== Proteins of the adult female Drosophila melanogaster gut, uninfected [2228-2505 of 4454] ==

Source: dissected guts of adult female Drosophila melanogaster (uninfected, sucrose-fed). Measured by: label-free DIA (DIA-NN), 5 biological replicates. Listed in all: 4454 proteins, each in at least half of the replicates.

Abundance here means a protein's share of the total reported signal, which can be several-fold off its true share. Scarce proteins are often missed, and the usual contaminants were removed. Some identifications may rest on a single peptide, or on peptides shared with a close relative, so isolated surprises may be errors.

Gene name,Protein,Abundance (ppm),Found in
Dmel\CG5793,oxaloacetate tautomerase,37,5/5
Polr1C,DNA-directed RNA polymerases I and III subunit RPAC1,37,5/5
Dmel\CG11594,FGGY carbohydrate kinase domain-containing protein,37,5/5
Naa40,N-alpha-acetyltransferase 40,37,4/5
CG6153,PITH domain-containing protein CG6153,37,5/5
RfC4,Replication factor C subunit 2,37,5/5
Hrd3,"HMG-coA reductase degradation 3, isoform A",37,5/5
Dmel\CG15717,CG15717-PA,37,5/5
Tim22,Mitochondrial import inner membrane translocase subunit Tim22,37,5/5
Csl4,Csl4,36,5/5
gzl,E3 ubiquitin-protein ligase Godzilla,36,5/5
ERp44,"Endoplasmic reticulum protein 44, isoform A",36,5/5
dia,Protein diaphanous,36,5/5
PlexA,"Plexin A, isoform A",36,5/5
Dmel\CG7737,"Uncharacterized protein, isoform B",36,5/5
Dmel\CG14219,NRF domain-containing protein,36,5/5
Dmel\CG12279,Sulfurtransferase,36,5/5
Usp10,Ubiquitinyl hydrolase 1,36,5/5
Dmel\CG3436,U5 small nuclear ribonucleoprotein 40 kDa protein,36,5/5
CG32750,Vanin-like protein 3,36,5/5
thetaTry,Trypsin theta,36,5/5
mRpS22,GH07821p,36,5/5
alpha-Cat,Catenin alpha,36,5/5
dl,Embryonic polarity protein dorsal,36,5/5
heix,UbiA prenyltransferase domain-containing protein 1 homolog,36,5/5
CG32669,Putative sodium-dependent multivitamin transporter,36,5/5
Tsp42Ec,Tetraspanin,36,5/5
l(1)G0004,RNA-binding protein pno1,36,5/5
M1BP,LD30467p,36,5/5
l(2)k09848,LD47540p,36,5/5
bif,"Bifocal, isoform F",36,5/5
CG4968,Ubiquitin thioesterase otubain-like,36,5/5
Rme-8,"Receptor mediated endocytosis 8, isoform A",36,5/5
Vps45,Vacuolar protein sorting-associated protein 45,36,5/5
CG6659,C-mannosyltransferase dpy-19 homolog,36,5/5
CG5741,"Uncharacterized protein, isoform G",36,5/5
U2af38,Splicing factor U2af 38 kDa subunit,36,5/5
PPP4R2r,Serine/threonine-protein phosphatase 4 regulatory subunit 2,36,5/5
Edem2,"alpha-1,2-Mannosidase",36,5/5
Dmel\CG13323,IP04046p,36,5/5
gh06087,"Uncharacterized protein, isoform A",36,4/5
Dmel\CG42394,HDC12925,36,5/5
Dmel\CG2310,RE06389p,35,5/5
mRpL17,"39S ribosomal protein L17, mitochondrial",35,5/5
mRpS11,Mitochondrial ribosomal protein S11,35,5/5
ksh,Protein kish,35,5/5
mRpS2,Mitochondrial ribosomal protein S2,35,5/5
dre4,FACT complex subunit spt16,35,5/5
Dmel\CG9084,Phospholipid scramblase,35,5/5
CRMP,Collapsin response mediator protein,35,5/5
Flo2,Flotillin-2,35,5/5
Dmel\CG8199,2-oxoisovalerate dehydrogenase subunit alpha,35,5/5
RhoGAP68F,Rho GTPase-activating protein 68F,35,5/5
Dmel\CG3246,FI04421p,35,5/5
Dmel\CG10660,RE46702p,35,5/5
BG:DS01759.2,"Uncharacterized protein, isoform A",35,5/5
Pisd,"Phosphatidylserine decarboxylase proenzyme, mitochondrial",35,5/5
SP103,Peptidase S1 domain-containing protein,35,5/5
Dmel\CG13324,Salivary secreted peptide,35,5/5
Khc-73,"Kinesin heavy chain 73, isoform E",35,5/5
GABA-B-R2,"Metabotropic GABA-B receptor subtype 2, isoform C",35,5/5
CG8154,"Uncharacterized protein, isoform M",35,5/5
CG17528,Serine/threonine-protein kinase CG17528,35,5/5
ncm,Pre-mRNA-splicing factor CWC22 homolog,35,5/5
Scp1,GH15296p,35,5/5
CG32920,RE23139p1,35,5/5
Cyp4e2,Cytochrome P450 4e2,35,5/5
mora,Cysteine and histidine-rich domain-containing protein morgana,35,5/5
Dmel\CG3091,RH61816p,35,5/5
Tpr2,Tetratricopeptide repeat protein 2,35,5/5
Bhmt,Betaine-homocysteine S-methyltransferase,35,5/5
Dmel\CG46459,Ubiquinol-cytochrome-c reductase complex assembly factor 2,35,5/5
Dmel\CG9903,P3 protein,35,5/5
Dref,"DNA replication-related element factor, isoform A",35,5/5
Dmel\CG12814,"Uncharacterized protein, isoform E",35,5/5
DhpD,Guanine deaminase,35,5/5
Clamp,Transcription factor Clamp,35,5/5
Bdbt,Protein Bride of doubletime,35,5/5
Fmr1,Fragile X messenger ribonucleoprotein 1 homolog,35,5/5
Dd,CTD nuclear envelope phosphatase 1 homolog,35,5/5
epsilonCOP,Coatomer subunit epsilon,35,5/5
mRpL38,Mitochondrial ribosomal protein L38,35,5/5
Cul3,"Cullin 3, isoform F",35,5/5
FBgn 33734,LD23856p,35,5/5
drpr,Protein draper,35,5/5
BicD,Protein bicaudal D,35,5/5
Gdap1,"Gdap1, isoform A",35,5/5
comt/Nsf2,Vesicle-fusing ATPase 1,34,5/5
Mulk,"Acylglycerol kinase, mitochondrial",34,5/5
Cyp4ac1,Probable cytochrome P450 4ac1,34,5/5
CG6073,Protein HGH1 homolog,34,5/5
Tsr1,Pre-rRNA-processing protein TSR1 homolog,34,5/5
Rab8,LD44762p,34,5/5
r,Multifunctional protein r,34,5/5
Atg18a,WD repeat domain phosphoinositide-interacting protein 2,34,5/5
Rfk,Putative riboflavin kinase,34,4/5
Uxs,UDP-glucuronate decarboxylase,34,5/5
ADD1,"ADD domain-containing protein 1, isoform A",34,5/5
Agpat2,1-acyl-sn-glycerol-3-phosphate acyltransferase,34,5/5
l(3)07882,Nucleolar protein 14 homolog,34,5/5
clone,Large proline-rich protein BAG6,34,5/5
Dmel\CG3847,LD24968p,34,5/5
mRpL11,Large ribosomal subunit protein uL11m,34,5/5
Efr,Endoplasmic reticulum GDP-fucose transporter,34,5/5
CG15684,Oxysterol-binding protein,34,5/5
mtgo,"Miles to go, isoform E",34,5/5
Dmel\CG8080,"NAD kinase 2, mitochondrial",34,5/5
CG12084,Protein zer-1 homolog,34,5/5
Ras64B,Ras-like protein 2,34,5/5
Dmel\CG13077,Ascorbate ferrireductase (transmembrane),34,5/5
Cyp6u1,Probable cytochrome P450 6u1,34,5/5
CG5902,Uncharacterized protein CG5902,34,5/5
Dmel\CG31373,Peptide deformylase,34,5/5
Dmel\CG12896,1-Cys peroxiredoxin,34,5/5
Klp98A,Kinesin-like protein Klp98A,34,4/5
RpL7-like,IP16805p,34,5/5
Alg7,UDP-N-acetylglucosamine--dolichyl-phosphate N-acetylglucosaminephosphotransferase,34,5/5
anon-WO0118547.264,RH14937p,34,5/5
Dmel\CG42762,Secreted protein,34,5/5
Dmel\CG30054,Guanine nucleotide-binding protein subunit alpha,34,5/5
CG6724,Ribosome biogenesis protein WDR12 homolog,34,5/5
Mtr4,RNA helicase,33,5/5
Dmel\CG6013,GH10002p,33,5/5
TfIIFalpha,General transcription factor IIF subunit 1,33,5/5
EndoGI,"Endonuclease G inhibitor, isoform A",33,5/5
Dmel\CG7739,RE36966p,33,5/5
CG32500,"NFU1 iron-sulfur cluster scaffold homolog, mitochondrial",33,5/5
Rbm13,Protein MAK16 homolog,33,5/5
out,BcDNA.LD28120,33,5/5
bsk,Stress-activated protein kinase JNK,33,5/5
Tailor,Terminal uridylyltransferase Tailor,33,5/5
BcDNA.LD23634,BcDNA.LD23634,33,5/5
Mal-B2,Alpha-glucosidase,33,5/5
Fas3,Fasciclin-3,33,5/5
Dmel\CG2233,GH20802p,33,5/5
Bap60,Brahma-associated protein of 60 kDa,33,5/5
AsnRS-m,Asparagine--tRNA ligase,33,5/5
Dmel\CG17508,RE41154p1,33,5/5
Dmel\CG32195,"Uncharacterized protein, isoform A",33,5/5
Pex11c,"Peroxin 11c, isoform B",33,5/5
PIG-Wb,Phosphatidylinositol-glycan biosynthesis class W protein,33,5/5
eIF2Bgamma,Eukaryotic translation initiation factor 2B subunit gamma,33,5/5
Vti1b,FI17308p1,33,5/5
fliI,Protein flightless-1,33,5/5
sturkopf,Lipid droplet-associated hydrolase,33,5/5
Dmel\CG17192,IP10831p,33,5/5
Pak,Serine/threonine-protein kinase Pak,33,5/5
Dgat2,Acyltransferase,33,5/5
Dmel\CG10375,LD07883p,33,5/5
Dmel\CG10333,RNA helicase,33,5/5
Nedd4,E3 ubiquitin-protein ligase Nedd-4,33,5/5
l(2)SH0542,IP20706p,33,5/5
Dmel\CG12766,Aldo_ket_red domain-containing protein,33,5/5
bys,Bystin,33,5/5
Otud6,ubiquitinyl hydrolase 1,33,5/5
Dmel\CG6295,RE23868p,33,5/5
Dmel\CG10237,LD41874p,33,4/5
mask,Ankyrin repeat and KH domain-containing protein mask,33,5/5
CG30041;CG30043,FXNA-like protease,33,5/5
Dmel\CG32483,Retinoid-inducible serine carboxypeptidase,33,5/5
mRpS26,Small ribosomal subunit protein mS26,33,5/5
Nipped-B,Nipped-B protein,33,5/5
Sec5,Exocyst complex component 2,33,5/5
beta-PheRS,Phenylalanine--tRNA ligase beta subunit,33,5/5
Dmel\CG31370,IP10876p,33,5/5
anon-WO0118547.91,SD04973p,33,5/5
sws,Neuropathy target esterase sws,33,5/5
RPA1,Replication protein A 70 kDa DNA-binding subunit,33,5/5
nonA,Protein no-on-transient A,32,5/5
snRNP-U1-70K,U1 small nuclear ribonucleoprotein 70 kDa,32,5/5
Fam114A,FI01459p,32,5/5
faf,Probable ubiquitin carboxyl-terminal hydrolase FAF,32,5/5
scat,Vacuolar protein sorting-associated protein 54,32,4/5
GstD7/GstD4/GstD2,Glutathione S-transferase D7,32,5/5
Sil1,Nucleotide exchange factor Sil1,32,5/5
Ugt37B1,RE52038p,32,5/5
Acat2,Uncharacterized protein,32,5/5
Nadsyn,Glutamine-dependent NAD(+) synthetase,32,5/5
Eb1,"Eb1, isoform F",32,5/5
CG18415,Peptidase_M14 domain-containing protein,32,5/5
Gnpnat,Probable glucosamine 6-phosphate N-acetyltransferase,32,5/5
MCTS1,Malignant T-cell-amplified sequence 1 homolog,32,5/5
AAF57948,"Uncharacterized protein, isoform B",32,5/5
Dmel\CG7992,LP07257p,32,5/5
Iswi,Chromatin-remodeling complex ATPase chain Iswi,32,5/5
mRpS33,Small ribosomal subunit protein mS33,32,5/5
ND-SGDH,"NADH dehydrogenase [ubiquinone] 1 beta subcomplex subunit 5, mitochondrial",32,5/5
Mi-2,Chromodomain-helicase-DNA-binding protein Mi-2 homolog,32,5/5
opm,"Opossum, isoform A",32,5/5
Gp150,"Gp150, isoform D",32,5/5
Alg9,"Alpha-1,2-mannosyltransferase Alg9",32,5/5
EG:140G11.5,Thioredoxin domain-containing protein 17,32,5/5
anon-WO0140519.201,LD40944p,32,5/5
dco,Discs overgrown protein kinase,32,5/5
Dmel\CG5973,HL01515p,32,5/5
eIF2Bbeta,EG:100G10.3 protein,32,5/5
Npc2d,Niemann-Pick type C-2d,32,5/5
Tango11,Transport and Golgi organization protein 11,32,5/5
l(3)02640,Hydroxymethylbilane synthase,32,5/5
Dmel\CG11396,RE19263p,32,5/5
fs(1)h,Homeotic protein female sterile,32,5/5
Cbp20,Nuclear cap-binding protein subunit 2,32,5/5
numb,Protein numb,32,5/5
Dmel\CG10413,Solute carrier family 12 member 9,32,5/5
Syx5,Syntaxin-5,32,5/5
mRpL55,Large ribosomal subunit protein mL55,32,5/5
lwr,Dorsal interacting protein 4,32,5/5
Alg-2,Apoptosis-linked gene-2,32,5/5
pain,Transient receptor potential cation channel protein painless,32,5/5
dMPC2,Mitochondrial pyruvate carrier,32,5/5
Patr-1,"Protein associated with topo II related-1, isoform A",32,5/5
scramb1,Phospholipid scramblase,32,5/5
Dmel\CG5921,"Uncharacterized protein, isoform D",32,5/5
Dmel\CG6766,Endoplasmic reticulum lectin 1,32,5/5
Nup93-1,Nuclear pore complex protein Nup93-1,31,5/5
Dmel\CG3663,Isochorismatase domain-containing protein 1,31,5/5
LPCAT,Lysophosphatidylcholine acyltransferase,31,5/5
Dmel\CG2063,LP07727p,31,5/5
CG6994,ATP-dependent RNA helicase,31,5/5
Cul1,Cullin homolog 1,31,5/5
beg,"Probable malonyl-CoA-acyl carrier protein transacylase, mitochondrial",31,5/5
Dmel\CG5913,Protein FAM98B,31,5/5
Trs23,Trafficking protein particle complex subunit,31,4/5
Dmel\CG5001,FI02090p,31,5/5
mtd,"Mustard, isoform V",31,5/5
10737,"Uncharacterized protein, isoform T",31,5/5
TotC,Protein Turandot C,31,5/5
mon2,Protein MON2 homolog,31,5/5
PEK,Eukaryotic translation initiation factor 2-alpha kinase,31,5/5
Dmel\CG5162,FI01450p,31,5/5
nclb,Periodic tryptophan protein 1 homolog,31,5/5
Dmel\CG7789,"3'(2'),5'-bisphosphate nucleotidase 1",31,5/5
Ctl1,Choline transporter-like 1,31,5/5
Dmel\CG13097,U3 small nucleolar ribonucleoprotein protein MPP10,31,5/5
Dmel\CG14196,IP13170p,31,4/5
Dmel\CG31717,AT30094p,31,5/5
PPO1,tyrosinase,31,5/5
SPoCk,"Secretory pathway calcium atpase, isoform G",31,5/5
Ugt35A1,LD21102p,31,5/5
Dmel\CG5381,"Uncharacterized protein, isoform A",31,5/5
Dmel\CG15674,"Uncharacterized protein, isoform A",31,5/5
EG:63B12.11,GEO02601p1,31,5/5
Dmel\CG5126,LD42035p,31,5/5
Csp,DnaJ homolog subfamily C member 5 homolog,31,5/5
BG:DS09217.4,Leucine carboxyl methyltransferase 1,31,5/5
Dhdds,Alkyl transferase,31,5/5
Dmel\CG7882,IP16073p,31,5/5
Polr1E,LD14127p,31,5/5
Nhe2,Sodium/hydrogen exchanger,31,5/5
Grasp65,Grasp65,31,5/5
Exo70,Exocyst complex component 7,31,5/5
Rab14,Ras-related protein Rab-14,31,5/5
BcDNA:RE20991,Galectin,31,5/5
Dmel\CG11474,Sugar phosphate phosphatase,31,5/5
Ubr1,E3 ubiquitin-protein ligase UBR1,31,5/5
Dmel\CG30047,FXNA-like protease,31,5/5
CG9524,"Uncharacterized protein, isoform B",31,5/5
hyd,E3 ubiquitin-protein ligase hyd,31,5/5
dod,Putative peptidyl-prolyl cis-trans isomerase dodo,31,5/5
Cln3,Battenin,31,5/5
Nfs1,"Cysteine desulfurase, mitochondrial",31,5/5
mRpL34,Large ribosomal subunit protein bL34m,31,5/5
CT34370,LD29159p,31,5/5
Dmel\CG3277,Protein kinase domain-containing protein,31,5/5
mRpS30,GH05406p,31,5/5
Nepl15,FI07649p,31,5/5
sni,LD36273p,31,5/5
mRpL21,"Mitochondrial ribosomal protein L21, isoform A",31,5/5
mRpL30,"39S ribosomal protein L30, mitochondrial",30,5/5
Ctl2,Choline transporter-like 2,30,5/5
Dmel\CG12746,RE23632p,30,5/5
krz,Kurtz arrestin,30,5/5
Moca-cyp,"Moca-cyp, isoform A",30,5/5
Nrd1,FI23714p1,30,5/5
Dmel\CG9536,LD47671p,30,5/5
Dmel\CG8547,"Uncharacterized protein, isoform C",30,5/5
Dmel\CG7298,Chitin-binding type-2 domain-containing protein,30,5/5
Dmel\CG3719,EG:132E8.3 protein,30,5/5